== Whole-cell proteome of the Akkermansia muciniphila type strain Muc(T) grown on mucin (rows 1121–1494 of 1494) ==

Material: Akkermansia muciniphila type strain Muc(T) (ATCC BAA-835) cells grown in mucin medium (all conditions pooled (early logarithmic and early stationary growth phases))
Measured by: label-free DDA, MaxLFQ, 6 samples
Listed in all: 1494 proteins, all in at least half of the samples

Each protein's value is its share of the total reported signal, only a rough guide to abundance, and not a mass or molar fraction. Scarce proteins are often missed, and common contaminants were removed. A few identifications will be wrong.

Amuc_2123, Zinc finger/thioredoxin putative domain-containing protein; 69 ppm
Amuc_2160, Uncharacterized protein; 69 ppm
Amuc_0582, L,D-TPase catalytic domain-containing protein; 68 ppm, seen in 5 of 6
Amuc_1149, Uncharacterized protein; 68 ppm
Amuc_1477, 4-hydroxythreonine-4-phosphate dehydrogenase; 68 ppm
Amuc_0964, Uncharacterized protein; 68 ppm
Amuc_0320, Oligopeptide/dipeptide ABC transporter, ATPase subunit; 68 ppm
lgt, Phosphatidylglycerol--prolipoprotein diacylglyceryl transferase; 68 ppm
Amuc_1065, Uncharacterized protein; 68 ppm
Amuc_0584, Outer membrane autotransporter barrel domain protein; 68 ppm
Amuc_1617, Na+/H+ antiporter; 68 ppm
Amuc_0353, Uncharacterized protein; 68 ppm
Amuc_0478, Polyphosphate kinase-2-related domain-containing protein; 67 ppm
Amuc_2085, Glycosyltransferase family 1 protein; 67 ppm
Amuc_0943, Glycosyl transferase family 2; 67 ppm
Amuc_1455, Uncharacterized protein; 67 ppm
Amuc_1747, Cytidyltransferase-related domain protein; 67 ppm
Amuc_1939, Efflux transporter, RND family, MFP subunit; 67 ppm
Amuc_0565, Sulfatase; 67 ppm
Amuc_0359, HlyD family efflux transporter periplasmic adaptor subunit; 67 ppm
Amuc_0961, DUF362 domain-containing protein; 66 ppm
Amuc_1657, Carboxynorspermidine/carboxyspermidine decarboxylase; 66 ppm
Amuc_1011, DUF2589 domain-containing protein; 66 ppm
Amuc_1993, Uncharacterized protein; 66 ppm
Amuc_1412, Uncharacterized protein; 65 ppm
Amuc_0570, Uncharacterized protein; 65 ppm
Amuc_1810, Transcriptional regulator, MerR family; 65 ppm
Amuc_0743, Lipoprotein; 65 ppm
aroE, Shikimate dehydrogenase (NADP(+)); 64 ppm
Amuc_1279, Metallophosphoesterase; 64 ppm
Amuc_0100, 8-oxo-dGTP diphosphatase; 64 ppm
Amuc_0157, ABC transporter related; 63 ppm
mnmE, tRNA modification GTPase MnmE; 63 ppm
Amuc_0292, DUF4332 domain-containing protein; 63 ppm
Amuc_0444, Serine-type D-Ala-D-Ala carboxypeptidase; 63 ppm
Amuc_2168, Tetratricopeptide TPR_2 repeat protein; 62 ppm
Amuc_1913, Type I restriction enzyme endonuclease subunit; 62 ppm
Amuc_1605, Proton-translocating NADH-quinone oxidoreductase, chain M; 62 ppm
nnrD, ADP-dependent (S)-NAD(P)H-hydrate dehydratase; 62 ppm
Amuc_0160, ABC transporter related; 62 ppm
Amuc_1404, Sel1 domain protein repeat-containing protein; 61 ppm
Amuc_0555, HlyC/CorC family transporter; 61 ppm
kdpC, Potassium-transporting ATPase KdpC subunit; 61 ppm
tmk, Thymidylate kinase; 61 ppm
Amuc_0706, Chromosome partition protein Smc; 60 ppm
Amuc_0208, Glucose-1-phosphate thymidylyltransferase; 60 ppm
Amuc_0677, Uncharacterized protein; 60 ppm
mutL, DNA mismatch repair protein MutL; 60 ppm
Amuc_0137, SLA1 homology domain-containing protein; 60 ppm
trmB, tRNA (guanine-N(7)-)-methyltransferase; 59 ppm
Amuc_1365, XRE family transcriptional regulator; 59 ppm
Amuc_0890, Transporter, hydrophobe/amphiphile efflux-1 (HAE1) family; 59 ppm
Amuc_0735, YD repeat protein; 59 ppm
Amuc_1402, Hydrogenase expression/formation protein HypE; 59 ppm
Amuc_0225, Sel1 domain protein repeat-containing protein; 59 ppm
Amuc_0156, ABC transporter related; 59 ppm
Amuc_0022, Lipolytic protein G-D-S-L family; 58 ppm
Amuc_0882, Late embryogenesis abundant protein; 58 ppm
Amuc_0311, histidine kinase; 58 ppm
Amuc_0051, Single-stranded-DNA-specific exonuclease RecJ; 58 ppm
Amuc_0085, Thiamine biosynthesis protein ThiS; 58 ppm
Amuc_0616, Protein serine/threonine phosphatase; 58 ppm
Amuc_1432, Putative lipoprotein; 58 ppm
Amuc_1086, Uncharacterized protein; 57 ppm
Amuc_1547, exo-alpha-sialidase; 57 ppm
Amuc_0001, GDP-mannose pyrophosphatase; 57 ppm
ispE, 4-diphosphocytidyl-2-C-methyl-D-erythritol kinase; 57 ppm
dnaG, DNA primase; 56 ppm
Amuc_1169, Uncharacterized protein; 56 ppm
Amuc_0827, histidine kinase; 56 ppm
Amuc_0495, Uncharacterized protein; 56 ppm
Amuc_1987, Squalene-hopene cyclase-like protein; 56 ppm
Amuc_0427, Replicative DNA helicase; 56 ppm
Amuc_1695, Cytochrome bd ubiquinol oxidase subunit I; 55 ppm
Amuc_1509, HAD-superfamily hydrolase, subfamily IA, variant 3; 55 ppm
Amuc_1061, Outer membrane protein-like protein; 55 ppm
Amuc_0463, Phosphopantothenoylcysteine decarboxylase; 55 ppm
ruvB, Holliday junction branch migration complex subunit RuvB; 55 ppm
Amuc_0740, phosphoglycolate phosphatase; 55 ppm
Amuc_0944, Glycosyltransferase; 54 ppm
Amuc_0646, Ig protease IdeS domain-containing protein; 54 ppm
Amuc_0413, D,D-heptose 1,7-bisphosphate phosphatase; 54 ppm
Amuc_1128, Uncharacterized protein; 54 ppm
Amuc_0084, PA14 domain-containing protein; 54 ppm
Amuc_1945, Uncharacterized protein; 54 ppm
Amuc_1743, Uncharacterized protein; 53 ppm
Amuc_1663, XRE family transcriptional regulator; 53 ppm
nth, Endonuclease III; 53 ppm
Amuc_0683, DNA 3'-5' helicase; 53 ppm
Amuc_0352, Uncharacterized protein; 53 ppm
Amuc_2095, Polysaccharide pyruvyl transferase domain-containing protein; 52 ppm
aroK, Shikimate kinase; 52 ppm, seen in 4 of 6
Amuc_0224, Uncharacterized protein; 52 ppm
Amuc_0668, Uncharacterized protein; 52 ppm
Amuc_1386, Dihydropteroate synthase; 52 ppm
Amuc_0191, DUF1573 domain-containing protein; 51 ppm
Amuc_0966, L,D-TPase catalytic domain-containing protein; 51 ppm
nfo, Probable endonuclease 4; 51 ppm
Amuc_0786, FAD dependent oxidoreductase; 51 ppm
Amuc_0973, Monogalactosyldiacylglycerol synthase; 51 ppm
Amuc_1892, Glycosyl transferase family 2; 50 ppm
Amuc_1497, Phage major capsid protein; 50 ppm
ruvC, Crossover junction endodeoxyribonuclease RuvC; 50 ppm
Amuc_2172, GCN5-related N-acetyltransferase; 50 ppm
Amuc_2120, DUF58 domain-containing protein; 49 ppm
Amuc_0748, Riboflavin biosynthesis protein; 49 ppm
Amuc_1566, Iron-containing alcohol dehydrogenase; 49 ppm
Amuc_1807, Aldo/keto reductase; 49 ppm
Amuc_2094, Glycosyl transferase family 2; 49 ppm
Amuc_0344, Lipolytic protein G-D-S-L family; 49 ppm, seen in 5 of 6
Amuc_0662, Polypeptide-transport-associated domain protein FtsQ-type; 49 ppm
Amuc_0828, Two component transcriptional regulator, winged helix family; 48 ppm
Amuc_1393, 8-amino-7-oxononanoate synthase; 48 ppm
Amuc_1548, Ankyrin; 48 ppm
Amuc_0960, Putative rRNA methylase; 48 ppm
Amuc_1627, D-alanyl-D-alanine dipeptidase; 48 ppm
Amuc_2089, Glycosyl transferase group 1; 48 ppm
Amuc_1744, Tetratricopeptide repeat protein; 48 ppm
Amuc_1678, Adenosylcobinamide kinase; 48 ppm
Amuc_0337, Prephenate dehydrogenase; 48 ppm
Amuc_0858, histidine kinase; 48 ppm
Amuc_1023, TPM domain-containing protein; 48 ppm
Amuc_0373, GCN5-related N-acetyltransferase; 48 ppm
Amuc_2040, oligopeptidase A; 48 ppm
cas1, CRISPR-associated endonuclease Cas1; 47 ppm
Amuc_1746, LicD family protein; 47 ppm
Amuc_0752, Metallophosphoesterase; 47 ppm
Amuc_1595, ExsB family protein; 47 ppm
Amuc_1549, Cof-like hydrolase; 47 ppm
Amuc_1842, RNA polymerase, sigma-24 subunit, ECF subfamily; 46 ppm
Amuc_1067, Transcriptional regulator, ArsR family; 46 ppm
Amuc_1684, TonB-dependent receptor; 46 ppm, seen in 5 of 6
hppA, Putative K(+)-stimulated pyrophosphate-energized sodium pump; 45 ppm
Amuc_0115, DUF4125 family protein; 45 ppm
Amuc_2082, Glycosyl transferase group 1; 45 ppm
Amuc_2151, SAM-dependent methyltransferase; 45 ppm
Amuc_0089, DUF488 domain-containing protein; 45 ppm
Amuc_0918, Dihydrofolate synthase/folylpolyglutamate synthase; 44 ppm
Amuc_1727, histidine kinase; 44 ppm
Amuc_2098, Acyltransferase 3; 44 ppm
Amuc_1275, Ig-like domain-containing protein; 44 ppm
Amuc_1362, Type II toxin-antitoxin system HicA family toxin; 44 ppm
bioA, Adenosylmethionine-8-amino-7-oxononanoate aminotransferase; 43 ppm
Amuc_1757, Phosphotransferase system, phosphocarrier protein HPr; 43 ppm
Amuc_0883, YtxH domain-containing protein; 43 ppm
Amuc_1870, Alpha-glucosidase; 43 ppm
Amuc_0794, Exosortase system-associated protein, TIGR04073 family; 43 ppm, seen in 5 of 6
Amuc_1226, Endonuclease/exonuclease/phosphatase domain-containing protein; 42 ppm
Amuc_2087, Alpha-1,2-fucosyltransferase; 42 ppm
Amuc_1649, Beta-phosphoglucomutase family hydrolase; 42 ppm
Amuc_0879, Glycosyl transferase, WecB/TagA/CpsF family; 42 ppm
Amuc_1214, Molybdopterin oxidoreductase, iron-sulfur binding subunit; 42 ppm
Amuc_0767, BFN domain-containing protein; 42 ppm
Amuc_1530, Uncharacterized protein; 42 ppm
Amuc_0997, Lipoprotein; 42 ppm
cobQ, Cobyric acid synthase; 41 ppm
Amuc_1179, ABC transporter related; 41 ppm
Amuc_0855, Alpha-galactosidase; 41 ppm
Amuc_0408, ABC transporter related; 41 ppm
Amuc_0846, Coagulation factor 5/8 type domain protein; 41 ppm
Amuc_1898, CvpA family protein; 41 ppm
Amuc_1311, Metallothionein; 41 ppm
Amuc_1787, Uncharacterized protein; 41 ppm
Amuc_2075, Uncharacterized protein; 41 ppm
Amuc_0280, Ribonuclease; 41 ppm
ruvA, Holliday junction branch migration complex subunit RuvA; 41 ppm
Amuc_1212, Probable DNA 3'-5' helicase RecG; 41 ppm, seen in 5 of 6
Amuc_1123, Terpene cyclase/mutase family protein; 41 ppm, seen in 4 of 6
Amuc_0787, Rhomboid family protein; 41 ppm
Amuc_1105, DUF3313 domain-containing protein; 41 ppm
Amuc_1561, DNA 3'-5' helicase; 41 ppm
Amuc_1391, Abhydrolase family protein; 41 ppm
Amuc_1382, Secretion protein HlyD family protein; 41 ppm
Amuc_1239, Biopolymer transport protein ExbD/TolR; 40 ppm
Amuc_0236, Ion transport 2 domain protein; 40 ppm
Amuc_1287, LUD domain-containing protein; 40 ppm
Amuc_1919, Nucleotidyl transferase; 40 ppm
smpB, SsrA-binding protein; 40 ppm
Amuc_0354, TolC family protein; 40 ppm
Amuc_0993, Sulfatase-modifying factor enzyme-like domain-containing protein; 39 ppm
Amuc_1020, PA14 domain-containing protein; 39 ppm, seen in 5 of 6
lpxK, Tetraacyldisaccharide 4'-kinase; 39 ppm
Amuc_0852, Thioredoxin family protein; 39 ppm
Amuc_2080, Sugar transferase; 39 ppm
Amuc_1016, DUF3820 family protein; 39 ppm, seen in 4 of 6
Amuc_1699, Aminoglycoside phosphotransferase; 39 ppm
Amuc_0363, Short-chain dehydrogenase/reductase SDR; 39 ppm
Amuc_0098, Fmu (Sun) domain protein; 39 ppm
Amuc_0007, GTP cyclohydrolase 1 type 2 homolog; 39 ppm
Amuc_1491, Glutamyl-tRNA synthetase class Ic; 39 ppm
tadA, tRNA-specific adenosine deaminase; 39 ppm
Amuc_0312, Two component, sigma54 specific, transcriptional regulator, Fis family; 38 ppm
Amuc_0777, Uncharacterized oxidoreductase YghA; 38 ppm
Amuc_0181, RDD domain containing protein; 38 ppm
Amuc_2170, Uncharacterized protein; 38 ppm, seen in 3 of 6
Amuc_0770, Nitroreductase; 38 ppm
Amuc_2135, NlpC/P60 domain-containing protein; 38 ppm
Amuc_0104, FtsX-like permease family protein; 38 ppm
Amuc_0384, Acetyltransferase; 38 ppm
Amuc_2018, Beta-hexosaminidase Amuc_2018; 37 ppm, seen in 5 of 6
Amuc_1511, Alpha/beta hydrolase; 37 ppm
Amuc_0876, Heavy metal translocating P-type ATPase; 37 ppm
Amuc_2054, C_GCAxxG_C_C family protein; 37 ppm
Amuc_0099, Phosphodiesterase, MJ0936 family; 37 ppm
Amuc_1762, Miro domain protein; 37 ppm
Amuc_1701, Transcriptional regulator, MarR family; 36 ppm, seen in 5 of 6
Amuc_1064, Major facilitator superfamily MFS_1; 36 ppm
Amuc_0073, UBA/THIF-type NAD/FAD binding protein; 36 ppm
Amuc_0813, Riboflavin biosynthesis protein RibD; 36 ppm
Amuc_0657, Peptidoglycan-binding LysM; 36 ppm
Amuc_1518, Endonuclease/exonuclease/phosphatase; 36 ppm, seen in 5 of 6
Amuc_1162, Threonine aldolase; 36 ppm
queE, 7-carboxy-7-deazaguanine synthase; 36 ppm
Amuc_0481, Lipoprotein; 36 ppm
Amuc_1439, Organic solvent tolerance protein OstA-like protein; 36 ppm
Amuc_0103, ABC transporter related; 35 ppm
Amuc_0333, Chloramphenicol acetyltransferase; 35 ppm
Amuc_0285, TonB C-terminal domain-containing protein; 35 ppm
Amuc_1121, DUF2851 family protein; 35 ppm
Amuc_0069, NAD-dependent epimerase/dehydratase; 35 ppm
Amuc_1587, tRNA-dihydrouridine synthase; 34 ppm
Amuc_0638, Glycosyl transferase group 1; 34 ppm
Amuc_1742, Methyltransferase type 11; 34 ppm
Amuc_1698, CHASE2 domain-containing protein; 33 ppm
Amuc_0941, Glycosyl transferase family 2; 33 ppm
Amuc_1313, Metal dependent phosphohydrolase; 33 ppm, seen in 3 of 6
Amuc_0318, Permease YjgP/YjgQ family protein; 33 ppm
Amuc_0379, Cytochrome C family protein; 33 ppm
Amuc_0711, Sodium/hydrogen exchanger; 33 ppm
Amuc_2050, Transposase IS200-like domain-containing protein; 33 ppm
Amuc_0228, site-specific DNA-methyltransferase (adenine-specific); 33 ppm, seen in 4 of 6
Amuc_1798, cysteine-S-conjugate beta-lyase; 33 ppm
Amuc_1075, ATP-dependent DNA helicase RecQ; 33 ppm
xseA, Exodeoxyribonuclease 7 large subunit; 32 ppm
Amuc_0418, Ankyrin; 32 ppm, seen in 5 of 6
Amuc_2088, Glycosyl transferase group 1; 32 ppm
Amuc_0550, 3D domain protein; 32 ppm, seen in 3 of 6
Amuc_1292, Endoribonuclease L-PSP; 32 ppm, seen in 4 of 6
mscL, Large-conductance mechanosensitive channel; 32 ppm, seen in 5 of 6
Amuc_1917, PfkB domain protein; 31 ppm
Amuc_0939, Glycosyl transferase family 8; 31 ppm
Amuc_2161, Acyl-CoA synthetase (AMP-forming)/AMP-acid ligase II-like protein; 31 ppm
Amuc_1193, Isoprenyl transferase; 31 ppm
Amuc_1871, Chorismate binding-like protein; 30 ppm
Amuc_1956, Cys-tRNA(Pro)/Cys-tRNA(Cys) deacylase; 30 ppm
Amuc_1749, Aminotransferase; 30 ppm
Amuc_0614, Peptidase C51 domain-containing protein; 29 ppm, seen in 5 of 6
thiL, Thiamine-monophosphate kinase; 29 ppm
Amuc_1905, site-specific DNA-methyltransferase (adenine-specific); 29 ppm
Amuc_0940, SGNH/GDSL hydrolase family protein; 29 ppm
Amuc_2109, beta-N-acetylhexosaminidase; 29 ppm
Amuc_2028, Transcriptional regulator, MarR family; 29 ppm
Amuc_2084, Glycosyl transferase group 1; 29 ppm
Amuc_1794, Peptidase S24 and S26 domain protein; 29 ppm
Amuc_1024, TPM domain-containing protein; 28 ppm
Amuc_1723, Outer membrane autotransporter barrel domain protein; 28 ppm, seen in 5 of 6
Amuc_0015, DEAD-box ATP-dependent RNA helicase RhpA; 28 ppm, seen in 3 of 6
Amuc_0248, Nitroreductase; 28 ppm, seen in 4 of 6
Amuc_1329, peptide-methionine (R)-S-oxide reductase; 28 ppm
Amuc_1316, Transcriptional regulator, MarR family; 27 ppm
Amuc_1766, Glycosyl transferase family 2; 27 ppm, seen in 3 of 6
Amuc_0962, 4Fe-4S ferredoxin iron-sulfur binding domain protein; 27 ppm
dtd, D-aminoacyl-tRNA deacylase; 27 ppm
Amuc_0672, ABC transporter related; 27 ppm, seen in 4 of 6
Amuc_1077, Glycosyl transferase group 1; 27 ppm
Amuc_1260, Glycoside hydrolase family 37; 27 ppm
Amuc_0586, dTTP/UTP pyrophosphatase; 27 ppm
Amuc_0613, Uracil-DNA glycosylase superfamily; 27 ppm, seen in 4 of 6
Amuc_0045, Uncharacterized protein; 27 ppm
Amuc_0518, Uncharacterized protein; 27 ppm, seen in 5 of 6
Amuc_0551, Type-4 uracil-DNA glycosylase; 27 ppm
Amuc_1446, Putative glutamine transport system permease protein GlnP; 27 ppm, seen in 5 of 6
Amuc_0231, DUF3829 domain-containing protein; 26 ppm, seen in 4 of 6
Amuc_1986, Secreted protein; 26 ppm
Amuc_0329, Putative transcriptional regulator; 26 ppm
Amuc_0757, Glycosyl transferase family 2; 25 ppm
Amuc_0274, Putative signal transduction protein with EFhand domain; 25 ppm
Amuc_1017, AB hydrolase-1 domain-containing protein; 25 ppm
Amuc_2093, Glycosyl transferase family 2; 25 ppm
Amuc_1834, Uncharacterized protein; 25 ppm, seen in 4 of 6
Amuc_1542, Pyruvate formate-lyase-activating enzyme; 24 ppm
Amuc_0519, Esterase/lipase-like protein; 24 ppm
Amuc_2097, Nitroreductase; 24 ppm
ybeY, Endoribonuclease YbeY; 24 ppm, seen in 5 of 6
acpS, Holo-[acyl-carrier-protein] synthase; 24 ppm
Amuc_2067, Thioredoxin family protein; 24 ppm
Amuc_0500, GCN5-related N-acetyltransferase; 24 ppm
pth, Peptidyl-tRNA hydrolase; 24 ppm
Amuc_0250, Uncharacterized protein; 24 ppm
Amuc_1342, PA14 domain-containing protein; 24 ppm
Amuc_1071, Uncharacterized protein; 23 ppm
Amuc_0779, Nuclease (SNase domain protein); 23 ppm
Amuc_1181, DUF304 domain-containing protein; 23 ppm, seen in 3 of 6
Amuc_0810, 2-alkenal reductase; 23 ppm
Amuc_0842, Zinc finger SWIM domain protein; 22 ppm
dnaA, Chromosomal replication initiator protein DnaA; 22 ppm, seen in 4 of 6
Amuc_1273, Uncharacterized protein; 21 ppm, seen in 4 of 6
Amuc_0188, Esterase/lipase-like protein; 21 ppm, seen in 3 of 6
Amuc_1855, Binding-protein-dependent transport systems inner membrane component; 21 ppm, seen in 4 of 6
Amuc_1710, ATP-dependent DNA helicase RecQ; 21 ppm
Amuc_1089, FeoA family protein; 21 ppm, seen in 4 of 6
Amuc_0942, Glycosyl transferase family 11; 19 ppm
Amuc_1809, NAD(P)H dehydrogenase (Quinone); 19 ppm
Amuc_1224, TonB C-terminal domain-containing protein; 18 ppm, seen in 4 of 6
Amuc_1324, Translation initiation factor IF-1; 18 ppm
Amuc_0567, GAF domain-containing protein; 18 ppm, seen in 3 of 6
Amuc_2142, SecDF P1 head subdomain domain-containing protein; 17 ppm
Amuc_2114, Uncharacterized protein; 17 ppm
Amuc_0949, Peptidyl-prolyl cis-trans isomerase; 17 ppm
Amuc_1784, Translation initiation factor 2; 17 ppm
Amuc_0088, O-antigen ligase-related domain-containing protein; 17 ppm, seen in 4 of 6
Amuc_1564, Type II site-specific deoxyribonuclease; 17 ppm, seen in 5 of 6
Amuc_0146, Alpha-L-fucosidase; 17 ppm, seen in 4 of 6
Amuc_0385, ErfK/YbiS/YcfS/YnhG family protein; 17 ppm
Amuc_0227, Alginate export domain-containing protein; 16 ppm, seen in 3 of 6
Amuc_1811, YhcH/YjgK/YiaL family protein; 16 ppm, seen in 5 of 6
miaA, tRNA dimethylallyltransferase; 15 ppm
Amuc_1801, Peptidase S15; 15 ppm, seen in 5 of 6
Amuc_1799, Uncharacterized Fe-S center protein, putative ferredoxin; 15 ppm
Amuc_1520, DUF4391 domain-containing protein; 15 ppm, seen in 5 of 6
Amuc_1198, Cobalt ABC transporter, ATPase subunit; 15 ppm
rpe, Ribulose-phosphate 3-epimerase; 15 ppm, seen in 5 of 6
Amuc_1847, Deoxyguanosinetriphosphate triphosphohydrolase; 15 ppm
hemA, Glutamyl-tRNA reductase; 15 ppm
Amuc_1824, DUF1573 domain-containing protein; 15 ppm
Amuc_1453, Polymer-forming cytoskeletal protein; 14 ppm
Amuc_0499, Glycosyl transferase family 2; 14 ppm
Amuc_1401, Hydrogenase expression/formation protein HypD; 14 ppm, seen in 5 of 6
Amuc_0618, Methyltransferase type 11; 14 ppm, seen in 3 of 6
Amuc_1991, DNA-3-methyladenine glycosylase I; 14 ppm, seen in 4 of 6
Amuc_1363, DUF202 domain-containing protein; 14 ppm
Amuc_0482, Hydrolase of the alpha/beta superfamily; 13 ppm
truA, tRNA pseudouridine synthase A; 13 ppm, seen in 5 of 6
Amuc_0801, Cupin 2 conserved barrel domain protein; 13 ppm, seen in 5 of 6
Amuc_0922, Metallophosphoesterase; 13 ppm, seen in 4 of 6
Amuc_0734, Uncharacterized protein; 12 ppm, seen in 3 of 6
Amuc_1914, Restriction modification system DNA specificity domain; 12 ppm
Amuc_0696, Terpene cyclase/mutase family protein; 12 ppm, seen in 3 of 6
Amuc_0349, NERD domain-containing protein; 12 ppm
Amuc_0814, Transferase hexapeptide repeat containing protein; 12 ppm
Amuc_0021, RNA polymerase, sigma 54 subunit, RpoN; 12 ppm, seen in 5 of 6
Amuc_0443, DNA protecting protein DprA; 12 ppm
Amuc_1237, Excinuclease ABC C subunit domain protein; 11 ppm
Amuc_0154, Peptidoglycan endopeptidase; 11 ppm, seen in 3 of 6
Amuc_1858, Schlafen group 3-like DNA/RNA helicase domain-containing protein; 11 ppm, seen in 5 of 6
Amuc_0256, 2-amino-4-hydroxy-6-hydroxymethyldihydropteridine pyrophosphokinase; 11 ppm, seen in 3 of 6
Amuc_0365, Squalene/phytoene synthase; 11 ppm
murJ, Probable lipid II flippase MurJ; 10 ppm, seen in 3 of 6
Amuc_2035, Peptidase C39-like domain-containing protein; 10 ppm
tilS, tRNA(Ile)-lysidine synthase; 10 ppm, seen in 4 of 6
Amuc_1972, Adenine DNA glycosylase; 10 ppm, seen in 4 of 6
Amuc_0881, C_GCAxxG_C_C family protein; 10 ppm, seen in 5 of 6
Amuc_2079, protein-tyrosine-phosphatase; 9.2 ppm, seen in 4 of 6
Amuc_1030, Cupin 2 conserved barrel domain protein; 9.1 ppm, seen in 3 of 6
Amuc_0782, ParB domain protein nuclease; 8.9 ppm, seen in 3 of 6
Amuc_0158, CN hydrolase domain-containing protein; 8.8 ppm, seen in 4 of 6
Amuc_1445, ABC transporter related; 8.8 ppm, seen in 5 of 6
Amuc_1315, DUF1848 domain-containing protein; 7.9 ppm, seen in 5 of 6
Amuc_1765, ErfK/YbiS/YcfS/YnhG family protein; 7.7 ppm, seen in 3 of 6
Amuc_1256, Ribonuclease P protein component; 7.5 ppm, seen in 4 of 6
Amuc_0754, Glycosyl transferase family 2; 7.2 ppm, seen in 5 of 6
Amuc_1687, Outer membrane protein beta-barrel domain-containing protein; 6.7 ppm
Amuc_2056, Rubrerythrin diiron-binding domain-containing protein; 6.2 ppm
Amuc_1546, Lipolytic protein G-D-S-L family; 5.4 ppm, seen in 3 of 6
Amuc_1478, Uncharacterized protein; 5.1 ppm, seen in 3 of 6
Amuc_0741, HTH OST-type domain-containing protein; 5 ppm
recF, DNA replication and repair protein RecF; 4.9 ppm, seen in 5 of 6
Amuc_1469, Methanolan biosynthesis EpsI domain-containing protein; 4.9 ppm
Amuc_0432, GCN5-related N-acetyltransferase; 4.7 ppm, seen in 3 of 6
Amuc_2023, Uncharacterized protein; 3.8 ppm
Amuc_1231, DNA repair protein RadC; 3.6 ppm, seen in 4 of 6
Amuc_0282, Uncharacterized protein; 3.5 ppm, seen in 5 of 6
Amuc_1827, Pirin domain protein; 3.4 ppm, seen in 4 of 6
mraY, Phospho-N-acetylmuramoyl-pentapeptide-transferase; 1.4 ppm